**Elongation factor Ts, mitochondrial (tsfm-1), Caenorhabditis elegans**

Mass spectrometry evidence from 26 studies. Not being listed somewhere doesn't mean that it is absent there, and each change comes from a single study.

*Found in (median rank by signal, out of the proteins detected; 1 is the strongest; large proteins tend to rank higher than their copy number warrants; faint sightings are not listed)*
whole animal — #750 of 4700 (4 studies, 720 to 770)
larva — #790 of 3300 (1 study)
young adult — #1100 of 5200 (2 studies, 510 to 1700)
whole body — #1100 of 5100 (7 studies, 820 to 1800)
whole organism — #1000 of 4100 (6 studies, 890 to 1300)
dauer larva — #910 of 3100 (1 study)
L4 larva — #1100 of 3800 (2 studies, 1000 to 1100)
intestine — #840 of 2100 (1 study)
gonad — #1100 of 2500 (1 study)
gravid adult — #1400 of 3400 (1 study)
adult worm — #1100 of 2100 (1 study)

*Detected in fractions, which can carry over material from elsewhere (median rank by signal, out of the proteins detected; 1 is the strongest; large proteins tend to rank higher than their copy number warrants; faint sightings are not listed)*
whole-animal lysate, soluble fraction — #970 of 4000 (1 study)

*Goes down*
day 6 vs day 0, wild type [insoluble protein aggregates from Caenorhabditis elegans]: 1.8× (n=3)
day 15 vs day 1 of adulthood, wild type [whole adult C. elegans worms]: 2.5× (n=4)

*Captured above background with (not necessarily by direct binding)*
anti-Lys48-linked polyubiquitin IP vs anti-FLAG control IP [immunoprecipitates from wild-type Caenorhabditis elegans at day 5 of adulthood]: quantified only in K48 polyUb IP (n=3)
mitoUFD pull-down vs mitoGFP control pull-down [GFP-Trap pull-downs from mitochondrial fractions of Caenorhabditis elegans day 1 adults]: quantified only in mitoUFD bait (n=4)

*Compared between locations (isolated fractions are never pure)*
gonad vs intestine, tissue pooled from five worms [Caenorhabditis elegans]: 2.2× lower (n=4)
gonad vs intestine [Caenorhabditis elegans]: 3.2× lower (n=3)